# SAOUHSC_02844 – Alpha/beta hydrolase fold-3 domain-containing protein in Staphylococcus aureus

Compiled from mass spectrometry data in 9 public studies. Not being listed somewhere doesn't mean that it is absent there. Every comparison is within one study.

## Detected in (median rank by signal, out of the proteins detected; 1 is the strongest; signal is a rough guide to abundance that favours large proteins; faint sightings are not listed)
* cultured cells: #430 of 1500 (6 studies, 300 to 690)

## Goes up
* A549 cell infection environment vs TSB medium [ciprofloxacin-resistant Staphylococcus aureus (strain NCTC 8325 background)]: 1.6x (n=3)
* monensin-resistant mutant 3 vs susceptible parent strain [Staphylococcus aureus USA300 JE2 strains grown in Mueller-Hinton broth]: 1.6x (n=2)
* monensin-resistant mutant 4 vs susceptible parent strain [Staphylococcus aureus USA300 JE2 strains grown in Mueller-Hinton broth]: 1.5x (n=2)
* 3.13 µM I16 vs DMSO, exponential phase [Staphylococcus aureus NCTC 8325 cultures in exponential growth phase]: 1.6x (n=3)

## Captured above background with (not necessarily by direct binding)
* 10 uM ML293 probe vs DMSO [probe-labelled lysate of Staphylococcus aureus NCTC 8325 cells, enriched on avidin beads]: 140x (n=4)
* 1 uM ML293 probe vs DMSO [probe-labelled lysate of Staphylococcus aureus NCTC 8325 cells, enriched on avidin beads]: 140x (n=4)
* MpPPyneOX probe pull-down vs DMSO control pull-down [streptavidin pull-downs of desthiobiotin-clicked proteins from Staphylococcus aureus NCTC 8325 cells]: 7.2x (n=3)
* iBynePOX probe pull-down vs DMSO control pull-down [streptavidin pull-downs of desthiobiotin-clicked proteins from Staphylococcus aureus NCTC 8325 cells]: 2.2x (n=3)